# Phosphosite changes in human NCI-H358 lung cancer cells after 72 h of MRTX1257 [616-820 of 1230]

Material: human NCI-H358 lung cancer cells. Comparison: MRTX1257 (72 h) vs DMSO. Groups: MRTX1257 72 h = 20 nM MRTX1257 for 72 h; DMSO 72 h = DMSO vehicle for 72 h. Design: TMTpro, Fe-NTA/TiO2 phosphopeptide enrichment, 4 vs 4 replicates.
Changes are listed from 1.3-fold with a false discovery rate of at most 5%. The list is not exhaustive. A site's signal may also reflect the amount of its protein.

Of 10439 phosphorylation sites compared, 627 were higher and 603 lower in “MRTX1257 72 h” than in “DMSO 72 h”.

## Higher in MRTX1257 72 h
- Receptor tyrosine-protein kinase erbB-2 (ERBB2 S1107) [P04626]; 1.6-fold, 4/4 agree
- Pleckstrin homology domain-containing family A member 7 (PLEKHA7 S903) [Q6IQ23]; 1.6-fold, 4/4 agree
- Transducin-like enhancer protein 4 (TLE4 S292) [Q04727]; 1.6-fold, 4/4 agree
- Band 4.1-like protein 4A (EPB41L4A S389) [Q9HCS5]; 1.6-fold, 4/4 agree
- Transcription cofactor vestigial-like protein 4 (VGLL4 S261) [Q14135]; 1.6-fold, 4/4 agree
- USP6 N-terminal-like protein (USP6NL S642) [Q92738]; 1.6-fold, 4/4 agree
- Septin-9 (SEPTIN9 T49) [Q9UHD8]; 1.6-fold, 4/4 agree
- Microtubule-associated protein 2 (MAP2 S1347) [P11137]; 1.6-fold, 4/4 agree
- Partitioning defective 3 homolog B (PARD3B S746) [Q8TEW8]; 1.6-fold, 4/4 agree
- Fibroblast growth factor receptor substrate 2 (FRS2 S365) [Q8WU20]; 1.6-fold, 4/4 agree
- NHS-like protein 3 (NHSL3 S426) [Q9P206]; 1.6-fold, 4/4 agree
- Programmed cell death protein 4 (PDCD4 S457) [Q53EL6]; 1.6-fold, 4/4 agree
- Exonuclease 1 (EXO1 T475) [Q9UQ84]; 1.6-fold, 4/4 agree
- B- and T-lymphocyte attenuator (BTLA S138) [Q7Z6A9]; 1.6-fold, 4/4 agree
- Receptor-type tyrosine-protein phosphatase U (PTPRU S853) [Q92729]; 1.6-fold, 4/4 agree
- Transducin-like enhancer protein 1 (TLE1 S286) [Q04724]; 1.6-fold, 4/4 agree
- Synaptosomal-associated protein 29 (SNAP29 S77) [O95721]; 1.6-fold, 4/4 agree
- Uncharacterized protein C6orf132 (C6orf132 S558) [Q5T0Z8]; 1.6-fold, 4/4 agree
- Tight junction protein ZO-3 (TJP3 S203) [O95049]; 1.6-fold, 4/4 agree
- Protein Smaug homolog 1 (SAMD4A S420) [Q9UPU9]; 1.6-fold, 4/4 agree
- RelA-associated inhibitor (PPP1R13L S119) [Q8WUF5]; 1.6-fold, 4/4 agree
- Pre-mRNA-splicing factor 38B (PRPF38B S534) [Q5VTL8]; 1.6-fold, 4/4 agree
- Aryl hydrocarbon receptor nuclear translocator (ARNT S77) [P27540]; 1.6-fold, 4/4 agree
- DnaJ homolog subfamily C member 30, mitochondrial (DNAJC30 S39) [Q96LL9]; 1.6-fold, 4/4 agree
- Serine/threonine-protein kinase MRCK gamma (CDC42BPG S1482) [Q6DT37]; 1.6-fold, 4/4 agree
- USP6 N-terminal-like protein (USP6NL S594) [Q92738]; 1.6-fold, 4/4 agree
- Protein TANC1 (TANC1 S1668) [Q9C0D5]; 1.6-fold, 4/4 agree
- Nck-associated protein 5-like (NCKAP5L S498) [Q9HCH0]; 1.6-fold, 4/4 agree
- YTH domain-containing protein 1 (YTHDC1 S146) [Q96MU7]; 1.6-fold, 4/4 agree
- Zinc finger FYVE domain-containing protein 21 (ZFYVE21 S17) [Q9BQ24]; 1.6-fold, 4/4 agree
- Serine/arginine repetitive matrix protein 2 (SRRM2 S1621) [Q9UQ35]; 1.6-fold, 4/4 agree
- Bcl-2-like protein 13 (BCL2L13 S370) [Q9BXK5]; 1.6-fold, 4/4 agree
- Sec1 family domain-containing protein 1 (SCFD1 S303) [Q8WVM8]; 1.6-fold, 4/4 agree
- Activated RNA polymerase II transcriptional coactivator p15 (SUB1 S17) [P53999]; 1.6-fold, 4/4 agree
- Claspin (CLSPN S1156) [Q9HAW4]; 1.5-fold, 4/4 agree
- Cyclic AMP-dependent transcription factor ATF-2 (ATF2 S112) [P15336]; 1.5-fold, 4/4 agree
- Delta-aminolevulinic acid dehydratase (ALAD S214) [P13716]; 1.5-fold, 4/4 agree
- Alpha-adducin (ADD1 S465) [P35611]; 1.5-fold, 4/4 agree
- Sciellin (SCEL S68) [O95171]; 1.5-fold, 4/4 agree
- Serine/arginine repetitive matrix protein 2 (SRRM2 S1648) [Q9UQ35]; 1.5-fold, 4/4 agree
- B-cell lymphoma 6 protein (BCL6 S404) [P41182]; 1.5-fold, 4/4 agree
- Methylated-DNA--protein-cysteine methyltransferase (MGMT S201) [P16455]; 1.5-fold, 4/4 agree
- Pleckstrin homology-like domain family B member 2 (PHLDB2 T404) [Q86SQ0]; 1.5-fold, 4/4 agree
- WASH complex subunit 2A (WASHC2A S539) [Q641Q2]; 1.5-fold, 4/4 agree
- Ubiquitin-conjugating enzyme E2 J1 (UBE2J1 S251) [Q9Y385]; 1.5-fold, 4/4 agree
- Metastasis-associated protein MTA3 (MTA3 S519) [Q9BTC8]; 1.5-fold, 4/4 agree
- Protein Shroom3 (SHROOM3 S910) [Q8TF72]; 1.5-fold, 4/4 agree
- Serine/arginine-rich splicing factor 1 (SRSF1 S205) [Q07955]; 1.5-fold, 4/4 agree
- Chromobox protein homolog 3 (CBX3 S95) [Q13185]; 1.5-fold, 4/4 agree
- Protein phosphatase Slingshot homolog 3 (SSH3 T79) [Q8TE77]; 1.5-fold, 4/4 agree
- Zinc finger and BTB domain-containing protein 38 (ZBTB38 S130) [Q8NAP3]; 1.5-fold, 4/4 agree
- Serine/arginine-rich splicing factor 6 (SRSF6 S303) [Q13247]; 1.5-fold, 4/4 agree
- Inactive tyrosine-protein kinase PEAK1 (PEAK1 S792) [Q9H792]; 1.5-fold, 4/4 agree
- Protocadherin-7 (PCDH7 S1011) [O60245]; 1.5-fold, 4/4 agree
- Chromobox protein homolog 3 (CBX3 S97) [Q13185]; 1.5-fold, 4/4 agree
- DDB1- and CUL4-associated factor 8 (DCAF8 S130) [Q5TAQ9]; 1.5-fold, 4/4 agree
- Signal-induced proliferation-associated 1-like protein 1 (SIPA1L1 S1255) [O43166]; 1.5-fold, 4/4 agree
- Pleckstrin homology-like domain family B member 2 (PHLDB2 S73) [Q86SQ0]; 1.5-fold, 4/4 agree
- Nuclear factor 1 B-type (NFIB S328) [O00712]; 1.5-fold, 4/4 agree
- Disabled homolog 2-interacting protein (DAB2IP S747) [Q5VWQ8]; 1.5-fold, 4/4 agree
- Septin-9 (SEPTIN9 S332) [Q9UHD8]; 1.5-fold, 4/4 agree
- Protein KIBRA (WWC1 S899) [Q8IX03]; 1.5-fold, 4/4 agree
- Caspase recruitment domain-containing protein 14 (CARD14 S475) [Q9BXL6]; 1.5-fold, 4/4 agree
- Oligophrenin-1 (OPHN1 S652) [O60890]; 1.5-fold, 4/4 agree
- Lysine-specific demethylase PHF2 (PHF2 S905) [O75151]; 1.5-fold, 4/4 agree
- Serine/arginine repetitive matrix protein 2 (SRRM2 S783) [Q9UQ35]; 1.5-fold, 4/4 agree
- DEP domain-containing mTOR-interacting protein (DEPTOR S263) [Q8TB45]; 1.5-fold, 4/4 agree
- General transcription factor II-I (GTF2I S210) [P78347]; 1.5-fold, 4/4 agree
- Rab11 family-interacting protein 1 (RAB11FIP1 S202) [Q6WKZ4]; 1.5-fold, 4/4 agree
- Glutamate receptor-interacting protein 1 (GRIP1 S433) [Q9Y3R0]; 1.5-fold, 4/4 agree
- Zinc finger protein 740 (ZNF740 S44) [Q8NDX6]; 1.5-fold, 4/4 agree
- Protein capicua homolog (CIC S2291) [Q96RK0]; 1.5-fold, 4/4 agree
- Inactive rhomboid protein 1 (RHBDF1 S390) [Q96CC6]; 1.5-fold, 4/4 agree
- Matrix-remodeling-associated protein 7 (MXRA7 S144) [P84157]; 1.5-fold, 4/4 agree
- LIM and calponin homology domains-containing protein 1 (LIMCH1 S523) [Q9UPQ0]; 1.5-fold, 4/4 agree
- Splicing regulator ARVCF (ARVCF S916) [O00192]; 1.5-fold, 4/4 agree
- Runt-related transcription factor 1 (RUNX1 S21) [Q01196]; 1.5-fold, 4/4 agree
- Myocyte-specific enhancer factor 2C (MEF2C S222) [Q06413]; 1.5-fold, 4/4 agree
- Phosphofurin acidic cluster sorting protein 1 (PACS1 S495) [Q6VY07]; 1.5-fold, 4/4 agree
- Cyclin-dependent kinase inhibitor 1B (CDKN1B S178) [P46527]; 1.5-fold, 4/4 agree
- Serine/arginine repetitive matrix protein 1 (SRRM1 S683) [Q8IYB3]; 1.5-fold, 4/4 agree
- Zinc finger protein 608 (ZNF608 T1159) [Q9ULD9]; 1.5-fold, 4/4 agree
- Nuclear receptor corepressor 2 (NCOR2 T2392) [Q9Y618]; 1.5-fold, 4/4 agree
- Protein transport protein Sec16A (SEC16A S2083) [O15027]; 1.5-fold, 4/4 agree
- FACT complex subunit SSRP1 (SSRP1 S667) [Q08945]; 1.5-fold, 4/4 agree
- Echinoderm microtubule-associated protein-like 3 (EML3 S161) [Q32P44]; 1.5-fold, 4/4 agree
- Paralemmin-3 (PALM3 S375) [A6NDB9]; 1.5-fold, 4/4 agree
- Smad nuclear-interacting protein 1 (SNIP1 S52) [Q8TAD8]; 1.5-fold, 4/4 agree
- Serine/arginine repetitive matrix protein 2 (SRRM2 S1424) [Q9UQ35]; 1.5-fold, 4/4 agree
- Kinesin-like protein KIF13B (KIF13B S1391) [Q9NQT8]; 1.5-fold, 4/4 agree
- Supervillin (SVIL S245) [O95425]; 1.5-fold, 4/4 agree
- LIM domain only protein 7 (LMO7 S1423) [Q8WWI1]; 1.5-fold, 4/4 agree
- Golgi reassembly-stacking protein 1 (GORASP1 T216) [Q9BQQ3]; 1.5-fold, 4/4 agree
- Proline-rich protein 14 (PRR14 S93) [Q9BWN1]; 1.5-fold, 4/4 agree
- LIM domain only protein 7 (LMO7 S1586) [Q8WWI1]; 1.5-fold, 4/4 agree
- Microtubule-associated serine/threonine-protein kinase 2 (MAST2 S855) [Q6P0Q8]; 1.5-fold, 4/4 agree
- Ubiquitin carboxyl-terminal hydrolase 54 (USP54 S481) [Q70EL1]; 1.5-fold, 4/4 agree
- TBC1 domain family member 30 (TBC1D30 S787) [Q9Y2I9]; 1.5-fold, 4/4 agree
- RBBP8 N-terminal-like protein (RBBP8NL S145) [Q8NC74]; 1.5-fold, 4/4 agree
- Protein Niban 2 (NIBAN2 S665) [Q96TA1]; 1.5-fold, 4/4 agree
- Serine/arginine repetitive matrix protein 2 (SRRM2 S908) [Q9UQ35]; 1.5-fold, 4/4 agree
- 6-phosphofructo-2-kinase/fructose-2,6-bisphosphatase 3 (PFKFB3 S461) [Q16875]; 1.5-fold, 4/4 agree

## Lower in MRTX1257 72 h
- CLIP-associating protein 1 (CLASP1 S572) [Q7Z460]; 1.5-fold, 4/4 agree
- Zinc finger protein 318 (ZNF318 S1043) [Q5VUA4]; 1.5-fold, 4/4 agree
- DNA excision repair protein ERCC-6-like (ERCC6L S820) [Q2NKX8]; 1.5-fold, 4/4 agree
- La-related protein 1 (LARP1 S90) [Q6PKG0]; 1.5-fold, 4/4 agree
- AP-1 complex-associated regulatory protein (AP1AR T228) [Q63HQ0]; 1.5-fold, 4/4 agree
- Peptidyl-prolyl cis-trans isomerase FKBP1A (FKBP1A S9) [P62942]; 1.5-fold, 4/4 agree
- MORC family CW-type zinc finger protein 3 (MORC3 S560) [Q14149]; 1.5-fold, 4/4 agree
- UV excision repair protein RAD23 homolog B (RAD23B S160) [P54727]; 1.5-fold, 4/4 agree
- Choline/ethanolamine transporter FLVCR1 (FLVCR1 S536) [Q9Y5Y0]; 1.5-fold, 4/4 agree
- 182 kDa tankyrase-1-binding protein (TNKS1BP1 S920) [Q9C0C2]; 1.5-fold, 4/4 agree
- PC4 and SFRS1-interacting protein (PSIP1 S206) [O75475]; 1.5-fold, 4/4 agree
- Large proline-rich protein BAG6 (BAG6 S113) [P46379]; 1.5-fold, 4/4 agree
- Amyloid beta precursor protein binding family B member 2 (APBB2 S334) [Q92870]; 1.5-fold, 4/4 agree
- DNA topoisomerase 2-binding protein 1 (TOPBP1 S888) [Q92547]; 1.5-fold, 4/4 agree
- NF-kappa-B-activating protein (NKAP S178) [Q8N5F7]; 1.5-fold, 4/4 agree
- Histone-lysine N-methyltransferase EZH2 (EZH2 T487) [Q15910]; 1.5-fold, 4/4 agree
- Inverted formin-2 (INF2 S1237) [Q27J81]; 1.5-fold, 4/4 agree
- Kinase suppressor of Ras 1 (KSR1 S569) [Q8IVT5]; 1.5-fold, 4/4 agree
- Diacylglycerol kinase eta (DGKH S685) [Q86XP1]; 1.5-fold, 4/4 agree
- Ribosome quality control complex subunit NEMF (NEMF S831) [O60524]; 1.5-fold, 4/4 agree
- Nicotinate phosphoribosyltransferase (NAPRT S537) [Q6XQN6]; 1.5-fold, 4/4 agree
- Autophagy-related protein 9A (ATG9A S18) [Q7Z3C6]; 1.5-fold, 4/4 agree
- Neuroblast differentiation-associated protein AHNAK (AHNAK S210) [Q09666]; 1.5-fold, 4/4 agree
- Peptidyl-prolyl cis-trans isomerase G (PPIG S696) [Q13427]; 1.5-fold, 4/4 agree
- Ephrin type-A receptor 2 (EPHA2 Y772) [P29317]; 1.5-fold, 4/4 agree
- Nuclear receptor coactivator 3 (NCOA3 S860) [Q9Y6Q9]; 1.5-fold, 4/4 agree
- Small subunit processome component 20 homolog (UTP20 S788) [O75691]; 1.5-fold, 4/4 agree
- Protein FAM83B (FAM83B S764) [Q5T0W9]; 1.5-fold, 4/4 agree
- Small glutamine-rich tetratricopeptide repeat-containing protein beta (SGTB S299) [Q96EQ0]; 1.5-fold, 4/4 agree
- Mitogen-activated protein kinase kinase kinase kinase 4 (MAP4K4 S580) [O95819]; 1.5-fold, 4/4 agree
- La-related protein 1B (LARP1B S90) [Q659C4]; 1.5-fold, 4/4 agree
- Transmembrane protein 237 (TMEM237 S106) [Q96Q45]; 1.5-fold, 4/4 agree
- Mediator of DNA damage checkpoint protein 1 (MDC1 T1800) [Q14676]; 1.5-fold, 4/4 agree
- Amyloid beta precursor protein binding family B member 2 (APBB2 S412) [Q92870]; 1.5-fold, 4/4 agree
- Intermembrane lipid transfer protein VPS13A (VPS13A S1348) [Q96RL7]; 1.5-fold, 4/4 agree
- Conserved oligomeric Golgi complex subunit 1 (COG1 S459) [Q8WTW3]; 1.5-fold, 4/4 agree
- TATA box-binding protein-associated factor RNA polymerase I subunit D (TAF1D S40) [Q9H5J8]; 1.5-fold, 4/4 agree
- Cytoplasmic dynein 1 heavy chain 1 (DYNC1H1 S4370) [Q14204]; 1.5-fold, 4/4 agree
- Acetyl-CoA carboxylase 1 (ACACA S29) [Q13085]; 1.5-fold, 4/4 agree
- Serine/threonine-protein kinase ATR (ATR S435) [Q13535]; 1.5-fold, 4/4 agree
- 1-phosphatidylinositol 4,5-bisphosphate phosphodiesterase eta-1 (PLCH1 T568) [Q4KWH8]; 1.5-fold, 4/4 agree
- Chromodomain-helicase-DNA-binding protein 9 (CHD9 S654) [Q3L8U1]; 1.5-fold, 4/4 agree
- Zinc finger C3H1 domain-containing protein (ZFC3H1 S352) [O60293]; 1.5-fold, 4/4 agree
- Cytoplasmic dynein 1 light intermediate chain 1 (DYNC1LI1 S207) [Q9Y6G9]; 1.5-fold, 4/4 agree
- Rho guanine nucleotide exchange factor 2 (ARHGEF2 S174) [Q92974]; 1.5-fold, 4/4 agree
- Uncharacterized protein KIAA1671 (KIAA1671 S1366) [Q9BY89]; 1.5-fold, 4/4 agree
- BUD13 homolog (BUD13 S235) [Q9BRD0]; 1.5-fold, 4/4 agree
- ATP-dependent 6-phosphofructokinase, muscle type (PFKM S775) [P08237]; 1.5-fold, 4/4 agree
- Bromodomain adjacent to zinc finger domain protein 2A (BAZ2A S1770) [Q9UIF9]; 1.5-fold, 4/4 agree
- Mitogen-activated protein kinase kinase kinase 4 (MAP3K4 S1252) [Q9Y6R4]; 1.5-fold, 4/4 agree
- NF-kappa-B-activating protein (NKAP S9) [Q8N5F7]; 1.5-fold, 4/4 agree
- Heterogeneous nuclear ribonucleoprotein Q (SYNCRIP S159) [O60506]; 1.5-fold, 4/4 agree
- SH3 and PX domain-containing protein 2A (SH3PXD2A S724) [Q5TCZ1]; 1.5-fold, 4/4 agree
- EH domain-binding protein 1-like protein 1 (EHBP1L1 S1168) [Q8N3D4]; 1.5-fold, 4/4 agree
- Actin-binding LIM protein 3 (ABLIM3 S388) [O94929]; 1.5-fold, 4/4 agree
- Uncharacterized protein KIAA1671 (KIAA1671 S1019) [Q9BY89]; 1.5-fold, 4/4 agree
- Small ribosomal subunit protein uS3 (RPS3 T221) [P23396]; 1.5-fold, 4/4 agree
- Plectin (PLEC S149) [Q15149]; 1.5-fold, 4/4 agree
- Beta/gamma crystallin domain-containing protein 2 (CRYBG2 S474) [Q8N1P7]; 1.5-fold, 4/4 agree
- Pyruvate kinase PKM (PKM S37) [P14618]; 1.5-fold, 4/4 agree
- Autophagy-related protein 2 homolog A (ATG2A S1327) [Q2TAZ0]; 1.5-fold, 4/4 agree
- Holliday junction recognition protein (HJURP S448) [Q8NCD3]; 1.5-fold, 4/4 agree
- Kinesin light chain 2 (KLC2 S545) [Q9H0B6]; 1.5-fold, 4/4 agree
- La-related protein 4 (LARP4 S583) [Q71RC2]; 1.5-fold, 4/4 agree
- Zinc finger CCCH domain-containing protein 18 (ZC3H18 S775) [Q86VM9]; 1.5-fold, 4/4 agree
- Protein phosphatase 1 regulatory subunit 14A (PPP1R14A S128) [Q96A00]; 1.5-fold, 4/4 agree
- G patch domain-containing protein 4 (GPATCH4 S130) [Q5T3I0]; 1.5-fold, 4/4 agree
- Far upstream element-binding protein 3 (FUBP3 S296) [Q96I24]; 1.5-fold, 4/4 agree
- CLIP-associating protein 1 (CLASP1 S1196) [Q7Z460]; 1.5-fold, 4/4 agree
- Actin-binding LIM protein 3 (ABLIM3 S585) [O94929]; 1.5-fold, 4/4 agree
- U1 small nuclear ribonucleoprotein A (SNRPA S115) [P09012]; 1.5-fold, 4/4 agree
- SERPINE1 mRNA-binding protein 1 (SERBP1 S234) [Q8NC51]; 1.5-fold, 4/4 agree
- Small ribosomal subunit protein eS27 (RPS27 S11) [P42677]; 1.5-fold, 4/4 agree
- WD repeat and coiled-coil-containing protein (WDCP S690) [Q9H6R7]; 1.5-fold, 4/4 agree
- Bridge-like lipid transfer protein family member 3B (BLTP3B S414) [A0JNW5]; 1.5-fold, 4/4 agree
- DNA excision repair protein ERCC-6-like (ERCC6L S1188) [Q2NKX8]; 1.5-fold, 4/4 agree
- Potassium voltage-gated channel subfamily KQT member 5 (KCNQ5 S457) [Q9NR82]; 1.5-fold, 4/4 agree
- Transcriptional-regulating factor 1 (TRERF1 S494) [Q96PN7]; 1.5-fold, 4/4 agree
- Serine/threonine-protein kinase Nek3 (NEK3 S355) [P51956]; 1.5-fold, 4/4 agree
- FH1/FH2 domain-containing protein 1 (FHOD1 S498) [Q9Y613]; 1.5-fold, 4/4 agree
- WD repeat-containing protein 62 (WDR62 S32) [O43379]; 1.5-fold, 4/4 agree
- Growth factor receptor-bound protein 10 (GRB10 S104) [Q13322]; 1.5-fold, 4/4 agree
- Junctional cadherin 5-associated protein (JCAD S1044) [Q9P266]; 1.5-fold, 4/4 agree
- Insulin receptor substrate 2 (IRS2 S1100) [Q9Y4H2]; 1.5-fold, 4/4 agree
- Delta(14)-sterol reductase LBR (LBR S101) [Q14739]; 1.5-fold, 4/4 agree
- Chromodomain-helicase-DNA-binding protein 1 (CHD1 S1689) [O14646]; 1.5-fold, 4/4 agree
- Eukaryotic translation initiation factor 4 gamma 1 (EIF4G1 S1231) [Q04637]; 1.5-fold, 4/4 agree
- Structural maintenance of chromosomes protein 4 (SMC4 S22) [Q9NTJ3]; 1.5-fold, 4/4 agree
- Cyclin-dependent kinase 16 (CDK16 S153) [Q00536]; 1.5-fold, 4/4 agree
- Cyclin-dependent kinase 17 (CDK17 S146) [Q00537]; 1.5-fold, 4/4 agree
- Cyclin-dependent kinase 16 (CDK16 S119) [Q00536]; 1.5-fold, 4/4 agree
- Poly(A) polymerase gamma (PAPOLG S648) [Q9BWT3]; 1.5-fold, 4/4 agree
- Phosphatidate phosphatase LPIN2 (LPIN2 S106) [Q92539]; 1.5-fold, 4/4 agree
- CLIP-associating protein 2 (CLASP2 S1029) [O75122]; 1.4-fold, 4/4 agree
- 5'-3' exoribonuclease 2 (XRN2 S678) [Q9H0D6]; 1.4-fold, 4/4 agree
- Condensin-2 complex subunit D3 (NCAPD3 S728) [P42695]; 1.4-fold, 4/4 agree
- Serine/threonine-protein kinase N2 (PKN2 S583) [Q16513]; 1.4-fold, 4/4 agree
- Tyrosine-protein kinase ABL2 (ABL2 S936) [P42684]; 1.4-fold, 4/4 agree
- Nuclear pore complex protein Nup50 (NUP50 S221) [Q9UKX7]; 1.4-fold, 4/4 agree
- Ataxin-2-like protein (ATXN2L S390) [Q8WWM7]; 1.4-fold, 4/4 agree
- Late secretory pathway protein AVL9 homolog (AVL9 S244) [Q8NBF6]; 1.4-fold, 4/4 agree
- A-kinase anchor protein 13 (AKAP13 T953) [Q12802]; 1.4-fold, 4/4 agree
- Cofilin-1 (CFL1 S23) [P23528]; 1.4-fold, 4/4 agree